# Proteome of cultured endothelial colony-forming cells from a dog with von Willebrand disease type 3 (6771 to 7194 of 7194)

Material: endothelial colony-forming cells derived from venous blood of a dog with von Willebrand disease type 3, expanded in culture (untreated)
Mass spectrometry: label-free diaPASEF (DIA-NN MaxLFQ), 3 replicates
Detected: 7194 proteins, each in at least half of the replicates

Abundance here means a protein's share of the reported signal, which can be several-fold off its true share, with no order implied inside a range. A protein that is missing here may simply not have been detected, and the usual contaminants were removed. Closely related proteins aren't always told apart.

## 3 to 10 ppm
A0A8C0M730 – Centrosomal protein of 76 kDa
A0A8C0P7R0 – Uncharacterized protein
A0A8C0QQI7 – Ribonuclease P protein subunit p14
A0A8C0TST2 – Nucleoside diphosphate kinase
ABCA8 – ATP binding cassette subfamily A member 8
ABHD14A – Protein ABHD14A
ABRAXAS1 – BRCA1-A complex subunit Abraxas 1
ACBD4 – Acyl-CoA binding domain containing 4
ADCK1 – AarF domain-containing protein kinase 1
ADGRL3 – Adhesion G protein-coupled receptor L3
AKAP7 – A-kinase anchoring protein 7
ANGPT2 – Angiopoietin-2
ANKRD13D – Ankyrin repeat domain 13D
ANKRD49 – Ankyrin repeat domain-containing protein 49
ANKS3 – Ankyrin repeat and sterile alpha motif domain containing 3
AP5B1 – AP-5 complex subunit beta-1
AP5S1 – Adaptor related protein complex 5 subunit sigma 1
APLF – Aprataxin and PNK-like factor
APOL6 – Apolipoprotein L6
ARHGAP18 – Rho GTPase-activating protein 18
ARHGEF17 – Rho guanine nucleotide exchange factor 17
ARL5A – ARF like GTPase 5A
ARMC9 – LisH domain-containing protein ARMC9
ARMCX2 – Armadillo repeat containing X-linked 2
ASB3 – Ankyrin repeat and SOCS box protein 3
ASXL2 – ASXL transcriptional regulator 2
ATP23 – Mitochondrial inner membrane protease ATP23
B3GNT2 – Hexosyltransferase
B9D2 – B9 domain-containing protein 2
BBS9 – Bardet-Biedl syndrome 9
BLTP1 – Bridge-like lipid transfer protein family member 1 C-terminal domain-containing protein
BRD1 – Bromodomain containing 1
C13H8orf33 – Uncharacterized protein
C1GALT1C1 – C1GALT1 specific chaperone 1
C2CD2L – C2CD2 like
CA2 – Carbonic anhydrase
CAPN15 – Calpain-15
CCDC174 – Coiled-coil domain containing 174
CCDC61 – Centrosomal protein CCDC61
CCNT2 – Cyclin T2
CENPM – Centromere protein M
CGRRF1 – Cell growth regulator with RING finger domain protein 1
CHAF1A – Chromatin assembly factor 1 subunit A
CHKA – Ethanolamine kinase
CNEP1R1 – Nuclear envelope phosphatase-regulatory subunit 1
COL21A1 – Collagen alpha-1(XXI) chain
COX10 – Protoheme IX farnesyltransferase, mitochondrial
CTPS2 – CTP synthase
CUEDC1 – CUE domain containing 1
CYP1A1 – Cytochrome P450 1A
DENND2A – DENN domain containing 2A
DEPDC5 – GATOR1 complex protein DEPDC5
DGKE – Diacylglycerol kinase
DHDH – Trans-1,2-dihydrobenzene-1,2-diol dehydrogenase
DHX34 – Probable ATP-dependent RNA helicase DHX34
DLG5 – Disks large homolog 5
DOLPP1 – Dolichyldiphosphatase
DOP1A – DOP1 leucine zipper like protein A
DTX2 – E3 ubiquitin-protein ligase
EEPD1 – Endonuclease/exonuclease/phosphatase family domain-containing protein 1
ERAL1 – GTPase Era, mitochondrial
ESRRA – Steroid hormone receptor ERR1
FAM171B – Family with sequence similarity 171 member B
FAM210B – Family with sequence similarity 210 member B
FAR2 – Fatty acyl-CoA reductase
FBN1 – Fibrillin-1
FBXO28 – F-box protein 28
FBXW9 – F-box/WD repeat-containing protein 9
FERMT1 – FERM domain containing kindlin 1
FKRP – Ribitol-5-phosphate transferase
FPGS – Folylpolyglutamate synthase
FUT8 – Alpha-(1,6)-fucosyltransferase
GANC – Glucosidase alpha, neutral C
GATB – Glutamyl-tRNA(Gln) amidotransferase subunit B, mitochondrial
GEMIN7 – Gem-associated protein 7
GNG14 – Guanine nucleotide-binding protein subunit gamma
GTPBP2 – GTP-binding protein 2
GYPC – Glycophorin C
HERPUD2 – Homocysteine-responsive endoplasmic reticulum-resident ubiquitin-like domain member 2 protein
HMBOX1 – Homeobox-containing protein 1
IL1RAP – Interleukin-1 receptor accessory protein
ILRUN – Protein ILRUN
INPP4B – phosphatidylinositol-3,4-bisphosphate 4-phosphatase
ISG20 – Interferon stimulated exonuclease 20
JAG1 – Delta-like protein
JMJD7 – Bifunctional peptidase and (3S)-lysyl hydroxylase JMJD7
KANSL3 – KAT8 regulatory NSL complex subunit 3
KAT14 – Cysteine-rich protein 2-binding protein
KAT2A – histone acetyltransferase
KAT5 – Histone acetyltransferase KAT5
KAT6A – Histone acetyltransferase
KATNB1 – Katanin p80 WD40 repeat-containing subunit B1
KATNBL1 – Katanin regulatory subunit B1 like 1
KCNK6 – Potassium channel subfamily K member
KIF23 – Kinesin-like protein
KIFAP3 – Kinesin associated protein 3
KNOP1 – Lysine rich nucleolar protein 1
LGALSL – Galectin
LIN54 – Protein lin-54 homolog
LOC119865952 – Uncharacterized protein
LOC480264 – Magnesium-dependent phosphatase 1
LOC481722 – C4a anaphylatoxin
LOC607206 – Vimentin
LPCAT2 – Lysophosphatidylcholine acyltransferase 2
LRIF1 – Ligand dependent nuclear receptor interacting factor 1
LRP10 – Low-density lipoprotein receptor-related protein 10
LRRC42 – Leucine-rich repeat-containing protein 42
LRRC45 – Leucine rich repeat containing 45
MAF1 – Repressor of RNA polymerase III transcription MAF1
MAFG – Transcription factor MafG
MAP3K20 – Mitogen-activated protein kinase kinase kinase 20
MAP3K5 – mitogen-activated protein kinase kinase kinase
MAPKBP1 – Mitogen-activated protein kinase-binding protein 1
MARK4 – non-specific serine/threonine protein kinase
MARS2 – Methionine--tRNA ligase, mitochondrial
MASTL – Serine/threonine-protein kinase greatwall
MDK – Midkine
MED19 – Mediator of RNA polymerase II transcription subunit 19
MED26 – Mediator of RNA polymerase II transcription subunit 26
METTL15 – 12S rRNA N(4)-cytidine methyltransferase METTL15
METTL18 – Histidine protein methyltransferase 1 homolog
METTL21A – Protein N-lysine methyltransferase METTL21A
MGMT – Methylated-DNA--protein-cysteine methyltransferase
MIGA1 – Mitoguardin 1
MORF4L2 – Mortality factor 4-like protein 2
MTRFR – Mitochondrial translation release factor in rescue
MYZAP – DNA-directed RNA polymerase II subunit GRINL1A
NARF – Nuclear prelamin A recognition factor
NEMP2 – Nuclear envelope integral membrane protein 2
NOTCH4 – Neurogenic locus notch homolog protein 4
NOVA1 – NOVA alternative splicing regulator 1
NPHP3 – Nephrocystin-3
NPRL2 – NPR2 like, GATOR1 complex subunit
NT5DC3 – 5'-nucleotidase domain containing 3
NUBPL – Iron-sulfur cluster transfer protein NUBPL
NUDT18 – 8-oxo-dGDP phosphatase NUDT18
OGFOD2 – 2-oxoglutarate and iron dependent oxygenase domain containing 2
OGFRL1 – Opioid growth factor receptor like 1
OSBPL7 – Oxysterol-binding protein
PANK2 – pantothenate kinase
PCNX3 – Pecanex-like protein
PDE4A – Phosphodiesterase
PDE4B – Phosphodiesterase
PDE4DIP – Phosphodiesterase 4D interacting protein
PHC3 – Polyhomeotic homolog 3
PIK3C2B – Phosphatidylinositol-4-phosphate 3-kinase catalytic subunit type 2 beta
PLAT – t-plasminogen activator
PLEKHA6 – Pleckstrin homology domain containing A6
PLXNB1 – Plexin-B1
POC5 – Centrosomal protein POC5
POMK – Protein O-mannose kinase
POSTN – Periostin
PPCDC – Phosphopantothenoylcysteine decarboxylase
PPM1K – Protein phosphatase Mn(2+)-dependent 1K
PPTC7 – Protein phosphatase
PUS10 – tRNA pseudouridine synthase Pus10
PUS7L – Pseudouridylate synthase PUS7L
PXMP4 – Peroxisomal membrane protein 4
RAB39B – RAB39B, member RAS onco family
RACGAP1 – Rac GTPase-activating protein 1
RANBP17 – RAN binding protein 17
RARA – Retinoic acid receptor alpha
RASSF3 – Ras association domain-containing protein 3
REEP4 – Receptor expression-enhancing protein
REXO5 – RNA exonuclease 5
RNF149 – Ring finger protein 149
RPUSD3 – RNA pseudouridine synthase D3
RPUSD4 – Pseudouridylate synthase RPUSD4, mitochondrial
RYR1 – Ryanodine receptor 1
SCAP – Sterol regulatory element-binding protein cleavage-activating protein
SEMA3F – Semaphorin 3F
SFR1 – Swi5-dependent recombination DNA repair protein 1 homolog
SGSM3 – Small G protein signaling modulator 3
SIRT7 – NAD-dependent protein deacetylase sirtuin-7
SLC22A23 – Solute carrier family 22 member 23
SLC25A40 – Mitochondrial glutathione transporter SLC25A40
SLC26A11 – Sodium-independent sulfate anion transporter
SLC38A2 – Sodium-coupled neutral amino acid symporter 2
SMG5 – Nonsense-mediated mRNA decay factor
SNX10 – Sorting nexin 10
SRXN1 – Sulfiredoxin-1
STING1 – Stimulator of interferon genes protein
STS – Steroid sulfatase
SUPT20H – SPT20 homolog, SAGA complex component
SYCP3 – N-acetylglucosamine-1-phosphotransferase subunits alpha/beta
TADA2B – Transcriptional adapter
TAX1BP1 – Tax1 binding protein 1
TBC1D1 – TBC1 domain family member 1
TCEAL1 – Transcription elongation factor A like 1
TELO2 – Telomere length regulation protein TEL2 homolog
TENT5A – polynucleotide adenylyltransferase
TEPSIN – AP-4 complex accessory subunit Tepsin
TFB1M – rRNA adenine N(6)-methyltransferase
TM7SF2 – Delta(14)-sterol reductase TM7SF2
TMEM131L – Transmembrane protein 131-like
TMEM41B – Transmembrane protein 41B
TOGARAM1 – TOG array regulator of axonemal microtubules protein 1
TOR3A – Torsin-3A
TRAPPC5 – Trafficking protein particle complex subunit 5
TRIM59 – Tripartite motif-containing protein 59
TRIM7 – RING-type E3 ubiquitin transferase
TRIT1 – tRNA dimethylallyltransferase
TSEN2 – tRNA-splicing endonuclease subunit Sen2
TUSC2 – Tumor suppressor 2, mitochondrial calcium regulator
TUT4 – RNA uridylyltransferase
TXNDC16 – Thioredoxin domain containing 16
UBXN8 – UBX domain protein 8
UQCC4 – Ubiquinol-cytochrome c reductase complex assembly factor 4
USP28 – Ubiquitin carboxyl-terminal hydrolase 28
USP35 – Ubiquitin specific peptidase 35
USP38 – Ubiquitin specific peptidase 38
WDR19 – WD repeat-containing protein 19
WDR73 – WD repeat domain 73
WWOX – WW domain-containing oxidoreductase
WWP1 – E3 ubiquitin-protein ligase
ZBED6 – Zinc finger BED-type containing 6
ZBTB1 – Zinc finger and BTB domain-containing protein 1
ZBTB14 – Zinc finger and BTB domain-containing protein 14
ZBTB40 – Zinc finger and BTB domain containing 40
ZBTB5 – Zinc finger and BTB domain-containing protein 5
ZDHHC12 – Palmitoyltransferase
ZHX1 – Zinc fingers and homeoboxes protein 1
ZMYND11 – Zinc finger MYND-type containing 11
ZNF24 – Zinc finger protein 24
ZNF516 – Zinc finger protein 516
ZNF629 – Zinc finger protein 629
ZNF704 – Zinc finger protein 704
ZNF787 – Zinc finger protein 787
ZNHIT2 – Zinc finger HIT-type containing 2

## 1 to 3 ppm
A0A8C0MB02 – ABC1 atypical kinase-like domain-containing protein
A0A8C0PI42 – Cytochrome P450
A0A8C0PUQ3 – Adenosine deaminase RNA specific B1
A0A8C0SIE8 – Methenyltetrahydrofolate synthetase domain containing
A0A8C0T1U5 – 5-taurinomethyluridine-[tRNA] synthase subunit MTO1, mitochondrial
A0A8C0TRC1 – Poly [ADP-ribose] polymerase
ADHFE1 – Hydroxyacid-oxoacid transhydrogenase, mitochondrial
AHCYL2 – Adenosylhomocysteinase
ALDH1A3 – Retinaldehyde dehydrogenase 3
ALKBH6 – Probable RNA/DNA demethylase ALKBH6
ALKBH7 – Alpha-ketoglutarate-dependent dioxygenase alkB homolog 7, mitochondrial
ANKRD11 – Ankyrin repeat domain-containing protein 11
ARFGEF3 – ARFGEF family member 3
ASNSD1 – Asparagine synthetase domain-containing protein 1
ATAD2B – ATPase family AAA domain containing 2B
ATAT1 – Alpha-tubulin N-acetyltransferase 1
ATP8B4 – Phospholipid-transporting ATPase
B3GNT8 – Hexosyltransferase
BCL2L12 – BCL2 like 12
BST1 – ADP-ribosyl cyclase/cyclic ADP-ribose hydrolase
C14H1orf35 – Chromosome 1 open reading frame 35
C2orf69 – Chromosome 2 open reading frame 69
CBLC – E3 ubiquitin-protein ligase CBL
CCDC149 – Coiled-coil domain containing 149
CCDC15 – Coiled-coil domain containing 15
CCDC9B – Coiled-coil domain containing 9B
CCNC – Cyclin-C
CDK20 – Cyclin-dependent kinase 20
CDKN2A – Cyclin-dependent kinase inhibitor 2A
CEBPB – CCAAT/enhancer-binding protein
CEP20 – Centrosomal protein 20
CEP57 – Centrosomal protein of 57 kDa
CEP85 – Centrosomal protein 85
CH25H – Cholesterol 25-hydroxylase
CHM – Rab proteins geranylgeranyltransferase component A
CHST3 – Sulfotransferase
CHTF18 – Chromosome transmission fidelity protein 18 homolog
CNTROB – Centrobin, centriole duplication and spindle assembly protein
CORO2A – Coronin
COX11 – Cytochrome c oxidase assembly protein COX11, mitochondrial
CREB3L2 – Cyclic AMP-responsive element-binding protein 3-like protein 2
CTNNAL1 – Alpha-catulin
DHTKD1 – 2-oxoadipate dehydrogenase complex component E1
DLG4 – Disks large homolog 4
DNAJC14 – DnaJ homolog subfamily C member 14
DOCK2 – Protein Spindly
DSN1 – DSN1 component of MIS12 kinetochore complex
DTWD1 – tRNA-uridine aminocarboxypropyltransferase 1
DYNC2H1 – Cytoplasmic dynein 2 heavy chain 1
DYRK1B – dual-specificity kinase
EDRF1 – Erythroid differentiation regulatory factor 1
EGFR – Receptor protein-tyrosine kinase
ELF4 – E74 like ETS transcription factor 4
EPB41L5 – Band 4.1-like protein 5
EPC2 – Enhancer of polycomb homolog
EPG5 – Ectopic P-granules 5 autophagy tethering factor
EXTL3 – Exostosin-like 3
FAAH – Fatty-acid amide hydrolase 1
FAM118B – Protein FAM118B
FAM167B – Family with sequence similarity 167 member B
FAM219A – Family with sequence similarity 219 member A
FANCD2 – FA complementation group D2
FASTKD3 – RAP domain-containing protein
GABPB2 – GA binding protein transcription factor subunit beta 2
GGT7 – Glutathione hydrolase
GLIS3 – GLIS family zinc finger 3
GRAMD2B – GRAM domain containing 2B
GSDME – Gasdermin E
GTPBP6 – Putative GTP-binding protein 6
GUCY1A1 – Guanylate cyclase soluble subunit alpha-1
HBP1 – HMG box-containing protein 1
HPS3 – Hermansky-Pudlak syndrome 3 protein homolog
HTRA1 – Serine protease HTRA1
ICAM3 – Immunoglobulin domain-containing protein
ID1 – DNA-binding protein inhibitor ID-3
IFT74 – Intraflagellar transport 74
IL34 – Interleukin-34
INO80D – INO80 complex subunit D
IREB2 – Iron-responsive element-binding protein 2
ITPRIPL2 – ITPRIP like 2
KANSL2 – KAT8 regulatory NSL complex subunit 2
KATNIP – Katanin interacting protein
KCTD18 – Potassium channel tetramerization domain containing 18
KLF5 – KLF transcription factor 5
KLHDC2 – Kelch domain containing 2
KLHL24 – Kelch-like protein 24
LATS2 – non-specific serine/threonine protein kinase
LIAS – Lipoyl synthase, mitochondrial
LMO2 – Rhombotin-2
LNX2 – Ligand of Numb protein X 2
LOC119863926 – Cytochrome P450 family 4 subfamily F member 8
LOC119868776 – Taxilin gamma
LOXL1 – protein-lysine 6-oxidase
LYSMD1 – LysM and putative peptidoglycan-binding domain-containing protein 1
LYSMD3 – LysM and putative peptidoglycan-binding domain-containing protein 3
MAML2 – Mastermind like transcriptional coactivator 2
MAP1A – Microtubule associated protein 1A
MBTPS1 – Membrane-bound transcription factor site-1 protease
MEGF8 – Multiple epidermal growth factor-like domains protein 8
MEOX1 – Homeobox protein MOX-1
MIB2 – RING-type E3 ubiquitin transferase
MMADHC – Metabolism of cobalamin associated D
MNT – Max-binding protein MNT
MOCS1 – Molybdenum cofactor biosynthesis protein 1
MPG – DNA-3-methyladenine glycosylase
MSL3 – MSL complex subunit 3
N4BP3 – NEDD4 binding protein 3
NABP2 – Nucleic acid binding protein 2
NACC2 – NACC family member 2
NCOA4 – Nuclear receptor coactivator 4
NDST2 – [heparan sulfate]-glucosamine N-sulfotransferase
NEURL4 – Neuralized-like protein 4
NOTCH2 – Neurogenic locus notch homolog protein 2
NUDT13 – NAD(+) diphosphatase
OLFML2A – Olfactomedin like 2A
PAPOLG – polynucleotide adenylyltransferase
PARD3B – Par-3 family cell polarity regulator beta
PBX1 – Pre-B-cell leukemia transcription factor 1
PGAP1 – GPI inositol-deacylase
PINX1 – PIN2 (TERF1) interacting telomerase inhibitor 1
PLA2G12A – Group XIIA secretory phospholipase A2
POLR3K – DNA-directed RNA polymerase subunit
PPARG – Peroxisome proliferator-activated receptor gamma
PPIP5K1 – Inositol hexakisphosphate and diphosphoinositol-pentakisphosphate kinase
PSTK – Phosphoseryl-tRNA kinase
PTCD2 – Pentatricopeptide repeat-containing protein 2, mitochondrial
PTPN14 – protein-tyrosine-phosphatase
PTPN3 – protein-tyrosine-phosphatase
PWWP3B – PWWP domain containing 3B
R3HCC1L – R3H domain and coiled-coil containing 1 like
RAD1 – Cell cycle checkpoint protein RAD1
RASA2 – Ras GTPase-activating protein 2
RASA4B – RAS p21 protein activator 4B
RASGRP3 – RAS guanyl releasing protein 3
RASSF4 – Ras association domain family member 4
RBM38 – RNA-binding protein 38
RDH13 – Retinol dehydrogenase 13
RNPC3 – RNA-binding region-containing protein 3
RP9 – RP9 pre-mRNA splicing factor
RWDD3 – RWD domain-containing protein 3
SDR39U1 – Short chain dehydrogenase/reductase family 39U member 1
SENP2 – SUMO specific peptidase 2
SH2B3 – SH2B adapter protein 3
SHPRH – E3 ubiquitin-protein ligase SHPRH
SIRT3 – NAD-dependent protein deacetylase
SLC20A2 – Phosphate transporter
SLCO3A1 – Solute carrier organic anion transporter family member
SNAP47 – Synaptosomal-associated protein 47
SNX19 – Sorting nexin-19
STRIP2 – Striatin interacting protein 2
SYDE1 – Rho GTPase-activating protein SYDE1
SZT2 – SZT2 subunit of KICSTOR complex
TBC1D8 – TBC1 domain family member 8
TFB2M – rRNA adenine N(6)-methyltransferase
TFPT – TCF3 fusion partner
TGFB2 – Transforming growth factor beta
TIMELESS – Timeless circadian regulator
TLE4 – TLE family member 4, transcriptional corepressor
TMEM39B – Transmembrane protein 39B
TNIP2 – TNFAIP3-interacting protein 2
TNRC18 – Trinucleotide repeat-containing gene 18 protein
TRAK1 – Trafficking kinesin protein 1
TREX1 – exodeoxyribonuclease III
TSR3 – 18S rRNA aminocarboxypropyltransferase
TTYH3 – Protein tweety homolog
ULK2 – non-specific serine/threonine protein kinase
VPS13B – Vacuolar protein sorting 13 homolog B
VRK3 – Serine/threonine-protein kinase VRK3
WDCP – WD repeat and coiled-coil-containing protein
WDFY2 – WD repeat and FYVE domain containing 2
WRAP73 – WD repeat containing, antisense to TP73
WSCD1 – WSC domain containing 1
XRCC3 – DNA repair protein XRCC3
YAF2 – YY1 associated factor 2
ZBTB11 – Zinc finger and BTB domain-containing protein 11
ZBTB4 – Zinc finger and BTB domain-containing protein 4
ZC3HAV1L – Zinc finger CCCH-type containing, antiviral 1 like
ZDHHC21 – Palmitoyltransferase
ZFP90 – ZFP90 zinc finger protein
ZFYVE26 – Zinc finger FYVE domain-containing protein 26
ZNF358 – Zinc finger protein 358

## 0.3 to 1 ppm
ASB7 – Ankyrin repeat and SOCS box protein 7
CCDC59 – Coiled-coil domain containing 59
CEP290 – Centrosomal protein 290
DAPK1 – Death-associated protein kinase 1
HDAC5 – Histone deacetylase
IFT81 – Intraflagellar transport protein 81 homolog
MTSS2 – MTSS I-BAR domain containing 2
PIK3R2 – Phosphatidylinositol 3-kinase regulatory subunit beta
RBM48 – RNA-binding protein 48
SENP8 – Sentrin-specific protease 8
TASOR2 – Transcription activation suppressor family member 2
TBC1D32 – Protein broad-minded
TMEM69 – Transmembrane protein 69

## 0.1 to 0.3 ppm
SLC41A1 – Solute carrier family 41 member